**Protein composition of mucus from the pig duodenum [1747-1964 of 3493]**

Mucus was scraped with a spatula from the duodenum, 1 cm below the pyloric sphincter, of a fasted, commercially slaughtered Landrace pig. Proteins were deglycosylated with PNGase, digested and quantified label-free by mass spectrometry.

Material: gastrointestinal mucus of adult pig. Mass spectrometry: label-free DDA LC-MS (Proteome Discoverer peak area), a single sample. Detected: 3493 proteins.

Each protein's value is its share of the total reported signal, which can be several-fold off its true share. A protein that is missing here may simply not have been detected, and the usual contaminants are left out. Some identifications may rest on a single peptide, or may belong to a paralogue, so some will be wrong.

1747. CMPK2, Cytidine/uridine monophosphate kinase 2 [F1S9L3] | 39 ppm
1748. AGFG1, Arf-GAP domain and FG repeat-containing protein 1 isoform 2 [A0A287AJX6] | 39 ppm
1749. RCN1, Reticulocalbin-1 [F1SGP8] | 39 ppm
1750. CHMP1A, Uncharacterized protein [I3LU89] | 39 ppm
1751. RIDA, 2-iminobutanoate/2-iminopropanoate deaminase [A0A286ZNH3] | 39 ppm
1752. PGAM5, PGAM family member 5, mitochondrial serine/threonine protein phosphatase [A0A286ZVG1] | 39 ppm
1753. SIRT5, Uncharacterized protein [A0A5G2RB79] | 39 ppm
1754. PSMD14, 26S proteasome non-ATPase regulatory subunit 14 [A0A480DPN6] | 39 ppm
1755. TJP3, Tight junction protein 3 [A0A286ZIW4] | 39 ppm
1756. NSD3, Histone-lysine N-methyltransferase [A0A286ZYW9] | 38 ppm
1757. SLC35B3, Solute carrier family 35 member B3 [A0A287A9F6] | 38 ppm
1758. NUCKS1, Nuclear casein kinase and cyclin dependent kinase substrate 1 [A0A287AWH5] | 38 ppm
1759. IPO4, Importin 4 [A0A287ALE4] | 38 ppm
1760. MRPL38, 39S ribosomal protein L38, mitochondrial [F1RW03] | 38 ppm
1761. TRANK1, Tetratricopeptide repeat and ankyrin repeat containing 1 [F1RRD4] | 38 ppm
1762. CDC73, Cell division cycle 73 [F1SAB0] | 38 ppm
1763. CTSC, Cathepsin C [F1STR1] | 38 ppm
1764. NHLRC2, NHL repeat containing 2 [F1S5H7] | 38 ppm
1765. HYI, Putative hydroxypyruvate isomerase [A0A480XGR1] | 38 ppm
1766. CBX1, Chromobox 1 [F1RWH1] | 38 ppm
1767. CYFIP2, Cytoplasmic FMR1-interacting protein [A0A287BRC0] | 38 ppm
1768. EXOC4, Exocyst complex component 4 [F1SNG6] | 38 ppm
1769. TECR, S5A_REDUCTASE domain-containing protein [A0A287BMG2] | 38 ppm
1770. GNAO1, G protein subunit alpha o1 [A0A287A9G3] | 38 ppm
1771. SRPK1, SRSF protein kinase 1 [A0A286ZWV2] | 38 ppm
1772. IFIT5, Interferon induced protein with tetratricopeptide repeats 5 [F1SCY0] | 38 ppm
1773. C15orf48, Chromosome 15 open reading frame 48 [F1SN46] | 38 ppm
1774. INTS7, Integrator complex subunit 7 [A0A287AUJ8] | 38 ppm
1775. EMILIN1, Elastin microfibril interfacer 1 [A0A287BH14] | 38 ppm
1776. EI24, EI24 autophagy associated transmembrane protein [F1S776] | 38 ppm
1777. EIF5B, Eukaryotic translation initiation factor 5B [I3L8K4] | 38 ppm
1778. CGAS, Cyclic GMP-AMP synthase [I3LM39] | 38 ppm
1779. RAB7A, RAB7A, member RAS oncogene family [A0A480T5S7] | 38 ppm
1780. PPP4C, Serine/threonine-protein phosphatase [M3VK32] | 37 ppm
1781. PLGRKT, Plasminogen receptor with a C-terminal lysine [F1SK49] | 37 ppm
1782. HNRNPUL1, Heterogeneous nuclear ribonucleoprotein U like 1 [A0A5G2QXJ5] | 37 ppm
1783. EIF4E, Eukaryotic translation initiation factor 4E [A0A5G2RC36] | 37 ppm
1784. TXNRD2, Uncharacterized protein [A0A5G2QU67] | 37 ppm
1785. FGG, Fibrinogen gamma chain [A0A5G2QUU1] | 37 ppm
1786. THOP1, Thimet oligopeptidase [A0A287AV25] | 37 ppm
1787. MCM3, DNA helicase [I3L7E5] | 37 ppm
1788. UAP1L1, UDP-N-acetylglucosamine pyrophosphorylase 1 like 1 [A0A287AAG0] | 37 ppm
1789. SCCPDH, Uncharacterized protein [A0A5G2QKI4] | 37 ppm
1790. GARS, Glycyl-tRNA synthetase [F1SII4] | 37 ppm
1791. ARPC1A, Actin-related protein 2/3 complex subunit [A0A287BN59] | 37 ppm
1792. CNP, 2',3'-cyclic-nucleotide 3'-phosphodiesterase [A0A287A9L8] | 37 ppm
1793. GPX1, Glutathione peroxidase [A0A287AG70] | 37 ppm
1794. NPLOC4, NPL4 homolog, ubiquitin recognition factor [A0A286ZWG1] | 37 ppm
1795. GNAS, Guanine nucleotide-binding protein G(s) subunit alpha [A0A5G2QYC4] | 37 ppm
1796. FXR2, FMR1 autosomal homolog 2 [A0A287BTE5] | 37 ppm
1797. FMR1, Fragile X mental retardation 1 [K7GNF4] | 37 ppm
1798. SF3B2, Splicing factor 3b subunit 2 [A0A287BLY0] | 37 ppm
1799. MRPL24, 39S ribosomal protein L24, mitochondrial isoform X1 [F1RHJ1] | 37 ppm
1800. MPI, Uncharacterized protein [F1SJ30] | 37 ppm
1801. AGPAT2, 1-acyl-sn-glycerol-3-phosphate acyltransferase [B3VN02] | 37 ppm
1802. PSMD5, Proteasome 26S subunit, non-ATPase 5 [A0A5G2RF17] | 37 ppm
1803. LARP1, La ribonucleoprotein domain family member 1 [F1RQC5] | 36 ppm
1804. TCOF1, Treacle ribosome biogenesis factor 1 [A0A5G2R479] | 36 ppm
1805. ABCB7, ATP binding cassette subfamily B member 7 [A0A5G2QUZ8] | 36 ppm
1806. TM9SF2, Transmembrane 9 superfamily member [K9IVV3] | 36 ppm
1807. STK4, Serine/threonine kinase 4 [A0A5G2QYL8] | 36 ppm
1808. CFH, Uncharacterized protein [A0A287AJV9] | 36 ppm
1809. RCC2, Regulator of chromosome condensation 2 [F1SUQ8] | 36 ppm
1810. DARS2, Aspartyl-tRNA synthetase 2, mitochondrial [A0A286ZWZ5] | 36 ppm
1811. HMGCL, 3-hydroxy-3-methylglutaryl-CoA lyase [I3LIL5] | 36 ppm
1812. NIFK, Nucleolar protein interacting with the FHA domain of MKI67 [F1RXX7] | 36 ppm
1813. UNC45A, Unc-45 myosin chaperone A [F1RMH7] | 36 ppm
1814. VWF, von Willebrand factor [Q28833] | 36 ppm
1815. RAB18, RAB18, member RAS oncogene family [I3LC07] | 36 ppm
1816. ACBD5, Acyl-CoA binding domain containing 5 [A0A286ZLW3] | 36 ppm
1817. SRP54, Signal recognition particle 54 kDa protein [F2Z5M9] | 36 ppm
1818. PPM1H, Protein phosphatase, Mg2+/Mn2+ dependent 1H [I3L778] | 36 ppm
1819. PPP2R5A, Serine/threonine-protein phosphatase 2A 56 kDa regulatory subunit [A0A287B0S5] | 36 ppm
1820. SUGT1, SGT1 homolog, MIS12 kinetochore complex assembly cochaperone [A0A286ZQC1] | 35 ppm
1821. CTPS1, CTP synthase [F1SF78] | 35 ppm
1822. ABCE1, ATP binding cassette subfamily E member 1 [A0A5G2QNL9] | 35 ppm
1823. SMAP1, Small ArfGAP 1 [A0A286ZY64] | 35 ppm
1824. ECHDC1, Ethylmalonyl-CoA decarboxylase 1 [A0A286ZZC3] | 35 ppm
1825. TPD52, Tumor protein D52 isoform 5 [A0A481BLE6] | 35 ppm
1826. RPRD1B, Regulation of nuclear pre-mRNA domain containing 1B [F2Z5H3] | 35 ppm
1827. AMH, Muellerian-inhibiting factor [A0A5G2QRS3] | 35 ppm
1828. GALNT10, Polypeptide N-acetylgalactosaminyltransferase [A0A287BEL4] | 35 ppm
1829. IDH3G, Isocitrate dehydrogenase [F1S297] | 35 ppm
1830. KYAT3, Kynurenine aminotransferase 3 [A0A287BSQ5] | 35 ppm
1831. HDAC6, Histone deacetylase 6 [A0A287AB47] | 35 ppm
1832. SSRP1, FACT complex subunit SSRP1 [A0A286ZSH4] | 35 ppm
1833. APOC3, Apolipoprotein C-III [P27917] | 35 ppm
1834. RANGAP1, Ran GTPase activating protein 1 [A0A5G2R6N4] | 35 ppm
1835. GOLGA5, Golgin A5 [F1SD67] | 35 ppm
1836. TXNDC17, Thioredoxin domain containing 17 [A0A286ZZM7] | 35 ppm
1837. MAGT1, Magnesium transporter 1 [A0A5G2QI55] | 34 ppm
1838. MRPS18B, Small ribosomal subunit protein mS40 [Q767K8] | 34 ppm
1839. PCID2, PCI domain containing 2 [A0A480KLG8] | 34 ppm
1840. ANK3, Uncharacterized protein [A0A5G2QJL8] | 34 ppm
1841. SH3BP1, Uncharacterized protein [A0A5G2R0D9] | 34 ppm
1842. RELA, Uncharacterized protein [A0A286ZJ10] | 34 ppm
1843. TBCD, TFCD_C domain-containing protein [F1RZZ1] | 34 ppm
1844. MAPK1, Mitogen-activated protein kinase [A0A286ZPF5] | 34 ppm
1845. VASP, Vasodilator stimulated phosphoprotein [A0A286ZJ91] | 34 ppm
1846. CSNK2A1, Uncharacterized protein [A0A5G2R5H4] | 34 ppm
1847. BAIAP2L2, BAI1 associated protein 2 like 2 [F1SKP3] | 34 ppm
1848. PLEKHA5, Pleckstrin homology domain containing A5 [F1SQZ2] | 34 ppm
1849. PGM5, Phosphoglucomutase 5 [A0A5G2QE37] | 34 ppm
1850. PYCR3, Pyrroline-5-carboxylate reductase [A0A287B3A8] | 34 ppm
1851. NUP210, Nucleoporin 210 [A0A287ALQ1] | 34 ppm
1852. ITPRID2, ITPR interacting domain containing 2 [A0A287BG65] | 34 ppm
1853. QSOX1, Sulfhydryl oxidase [F1S682] | 34 ppm
1854. MBOAT7, Membrane bound O-acyltransferase domain containing 7 [F1RNH0] | 34 ppm
1855. CSK, Tyrosine-protein kinase [F1SJ27] | 34 ppm
1856. SEC62, Translocation protein SEC62 [I3LND2] | 34 ppm
1857. TUBAL3, Tubulin alpha chain [I3LML4] | 33 ppm
1858. ARPC3, Actin-related protein 2/3 complex subunit 3 [A0A287ALZ4] | 33 ppm
1859. GART, ATP-grasp domain-containing protein [I3LP37] | 33 ppm
1860. CASP8, Caspase-8 [Q56VC3] | 33 ppm
1861. ABHD2, Abhydrolase domain containing 2 [A0A286ZYT1] | 33 ppm
1862. SCPEP1, Carboxypeptidase [F1RSC3] | 33 ppm
1863. ASPH, Aspartate beta-hydroxylase [I3LIP6] | 33 ppm
1864. KIF13B, Kinesin-like protein [F1RJP9] | 33 ppm
1865. PBRM1, Polybromo 1 [A0A287A7Z8] | 33 ppm
1866. DNAJA1, DnaJ homolog subfamily A member 1 isoform 1 [F1SE73] | 33 ppm
1867. U2SURP, U2 snRNP associated SURP domain containing [A0A287BSM7] | 33 ppm
1868. BTF3L4, Basic transcription factor 3 like 4 [A0A287BAG8] | 33 ppm
1869. INPP1, Inositol polyphosphate 1-phosphatase isoform X1 [F1SN51] | 33 ppm
1870. NT5C3A, 5'-nucleotidase, cytosolic IIIA [A0A287A1I0] | 33 ppm
1871. F2, Prothrombin [F1SIB1] | 33 ppm
1872. DPM1, Dolichol-phosphate mannosyltransferase subunit 1 [A0A2C9F373] | 33 ppm
1873. CRX, Cone-rod homeobox [F1RLA3] | 33 ppm
1874. TRIM6, Tripartite motif containing 6 [K7GLC7] | 33 ppm
1875. PCBD2, Uncharacterized protein [I3LUU1] | 33 ppm
1876. SUPT5H, Transcription elongation factor SPT5 [A0A287BKE7] | 33 ppm
1877. XRCC5, X-ray repair cross-complementing protein 5 [F1SS19] | 33 ppm
1878. GAPVD1, GTPase activating protein and VPS9 domains 1 [A0A5G2RGU3] | 33 ppm
1879. NUB1, Negative regulator of ubiquitin like proteins 1 [A0A287B3P5] | 33 ppm
1880. HSD17B8, Estradiol 17-beta-dehydrogenase 8 [D0G6Y3] | 32 ppm
1881. PCK1, Phosphoenolpyruvate carboxykinase, cytosolic [GTP] [A0A4X1UM84] | 32 ppm
1882. HECTD3, HECT domain E3 ubiquitin protein ligase 3 [A0A287BP34] | 32 ppm
1883. CPNE3, Copine 3 [A0A287BL47] | 32 ppm
1884. GFM1, Elongation factor G, mitochondrial [I3LKJ6] | 32 ppm
1885. CARS, Cysteinyl-tRNA synthetase [A0A5G2R1B5] | 32 ppm
1886. QRICH1, Glutamine rich 1 [A0A287B6A4] | 32 ppm
1887. GNAI2, G protein subunit alpha i2 [Q06AS6] | 32 ppm
1888. EDC4, Enhancer of mRNA decapping 4 [F1S2J4] | 32 ppm
1889. SNAP29, Synaptosome associated protein 29 [F1RKY1] | 32 ppm
1890. GNA13, G protein subunit alpha 13 [A0A287A853] | 32 ppm
1891. C7, Complement component C7 [A0A5G2QSU4] | 32 ppm
1892. DHRSX, Uncharacterized protein [A0A287A5H9] | 32 ppm
1893. OSBP, Oxysterol-binding protein [F1RMJ9] | 32 ppm
1894. CARMIL1, Capping protein regulator and myosin 1 linker 1 [F1RTQ8] | 32 ppm
1895. PAFAH1B1, Platelet-activating factor acetylhydrolase IB subunit alpha [A0A480UJL5] | 32 ppm
1896. F1RY70, 39S ribosomal protein L21, mitochondrial isoform d | 32 ppm
1897. VPS26A, VPS26, retromer complex component A [A0A5G2R334] | 32 ppm
1898. FKBP15, Peptidylprolyl isomerase [F1SN89] | 32 ppm
1899. ECPAS, Ecm29 proteasome adaptor and scaffold [F1SNC6] | 32 ppm
1900. MAN2B1, Alpha-mannosidase [F1SEY1] | 32 ppm
1901. VPS45, Uncharacterized protein [A0A287ATM9] | 32 ppm
1902. ITGA5, Integrin subunit alpha 5 [A0A5G2QKI7] | 32 ppm
1903. NDRG2, NDRG family member 2 [A0A286ZIM7] | 32 ppm
1904. NIT2, Nitrilase family member 2 [F1SKY2] | 32 ppm
1905. MT-ND2, NADH-ubiquinone oxidoreductase chain 2 [O79875] | 32 ppm
1906. GKN2, BRICHOS domain-containing protein [A0A287BJQ9] | 32 ppm
1907. DDX42, DEAD-box helicase 42 [A0A287ASN9] | 32 ppm
1908. ATXN2L, Ataxin 2 like [A0A287B3T0] | 32 ppm
1909. PSMA6, Uncharacterized protein [A0A5G2R7J8] | 31 ppm
1910. RSC1A1, Regulatory solute carrier protein family 1 member 1 [A0A5G2QHK1] | 31 ppm
1911. PSMG2, Proteasome assembly chaperone 2 [A0A286ZXX4] | 31 ppm
1912. AIP, Aryl hydrocarbon receptor interacting protein [F1RUZ6] | 31 ppm
1913. DHRS7B, Dehydrogenase/reductase 7B [A0A5G2QPY2] | 31 ppm
1914. NPTN, Neuroplastin [A0A287BAZ0] | 31 ppm
1915. BAG6, Large proline-rich protein BAG6 [A5D9M6] | 31 ppm
1916. TPP2, Tripeptidyl peptidase 2 [F1RLQ9] | 31 ppm
1917. PHYH, Phytanoyl-CoA 2-hydroxylase [A0A286ZZ49] | 31 ppm
1918. CTCF, CCCTC-binding factor [A0A287BF77] | 31 ppm
1919. CD48, Uncharacterized protein [A0A5G2QX56] | 31 ppm
1920. AHNAK2, Uncharacterized protein [A0A287AE45] | 31 ppm
1921. ZFR, Zinc finger RNA binding protein [A0A287BAB1] | 31 ppm
1922. ASL, Uncharacterized protein [A0A287AEG5] | 31 ppm
1923. AHSA1, Activator of HSP90 ATPase activity 1 [F1SE06] | 31 ppm
1924. MME, Neprilysin [A0A287BPD6] | 31 ppm
1925. VPS36, Vacuolar protein sorting 36 homolog [A0A5G2RBF7] | 31 ppm
1926. EML3, EMAP like 3 [F1RPX2] | 31 ppm
1927. SEC23IP, SEC23 interacting protein [F1S409] | 31 ppm
1928. SAMHD1, Deoxynucleoside triphosphate triphosphohydrolase SAMHD1 [I3LG77] | 31 ppm
1929. GALT, Galactose-1-phosphate uridylyltransferase [A0A286ZNF7] | 31 ppm
1930. UBE2J1, UBIQUITIN_CONJUGAT_2 domain-containing protein [F1S0C9] | 31 ppm
1931. SNX6, Uncharacterized protein [A0A5G2QZZ6] | 31 ppm
1932. GCC2, GRIP and coiled-coil domain containing 2 [F1SU27] | 30 ppm
1933. HMOX1, Heme oxygenase 1 [P32394] | 30 ppm
1934. ZPR1, ZPR1 zinc finger [F1SJT9] | 30 ppm
1935. ABHD4, Abhydrolase domain containing 4 [A0A287AF98] | 30 ppm
1936. SEPTIN8, Septin 8 [F1RJU9] | 30 ppm
1937. CEACAM1, Carcinoembryonic antigen-related cell adhesion molecule 5 isoform X2 [A0A287BEC3] | 30 ppm
1938. TMEM65, Transmembrane protein 65 [A0A5G2Q8G1] | 30 ppm
1939. SEC24D, SEC24 homolog D, COPII coat complex component [F1S155] | 30 ppm
1940. MICAL1, F-actin-monooxygenase MICAL1 isoform 1 [A0A287BHJ8] | 30 ppm
1941. TRIM22, Tripartite motif containing 22 [F1RLV7] | 30 ppm
1942. ATP2A3, Sarcoplasmic/endoplasmic reticulum calcium ATPase 3 [O77696] | 30 ppm
1943. PSMB7, Proteasome subunit beta type-7 [A1XQU1] | 30 ppm
1944. ANXA10, Annexin A10 [I3LFK6] | 30 ppm
1945. PALLD, Palladin isoform X1 [F1RIW3] | 30 ppm
1946. HDAC10, Histone deacetylase 10 [F1RXT2] | 30 ppm
1947. CNOT9, CCR4-NOT transcription complex subunit 9 [A0A287BCC7] | 29 ppm
1948. LARP4, La ribonucleoprotein domain family member 4 [I3LLE0] | 29 ppm
1949. ALDH7A1, Aldehyde dehydrogenase 7 family member A1 [A0A286ZL79] | 29 ppm
1950. SLC12A6, Solute carrier family 12 member 6 [A0A287BJ04] | 29 ppm
1951. TMEM43, Transmembrane protein 43 [A0A5G2QRI0] | 29 ppm
1952. A0A287B262, Uncharacterized protein | 29 ppm
1953. BAG5_tv3, BAG family molecular chaperone regulator 5 isoform b [K9IVC2] | 29 ppm
1954. LRPAP1, Alpha-2-macroglobulin receptor-associated protein [F1S8M9] | 29 ppm
1955. RPL34, Large ribosomal subunit protein eL34 [Q29223] | 29 ppm
1956. CAMK4, Calcium/calmodulin dependent protein kinase IV [A0A287BHI0] | 29 ppm
1957. SERPINF1, Pigment epithelium-derived factor [Q0PM28] | 29 ppm
1958. MRPL27, 39S ribosomal protein L27, mitochondrial [F1RT79] | 29 ppm
1959. BAX, Uncharacterized protein [A0A286ZTT0] | 29 ppm
1960. SLC25A12, Solute carrier family 25 member 12 [A0A5G2QQF8] | 29 ppm
1961. FAF2, FAS-associated factor 2 isoform X1 [A0A481A3E7] | 29 ppm
1962. ATAD3A, ATPase family AAA domain containing 3A [A0A5G2QXA8] | 29 ppm
1963. TBL1XR1, F-box-like/WD repeat-containing protein TBL1XR1 isoform 1 [F1SGD0] | 29 ppm
1964. SLC25A15, Solute carrier family 25 member 15 [A0A287BBD0] | 29 ppm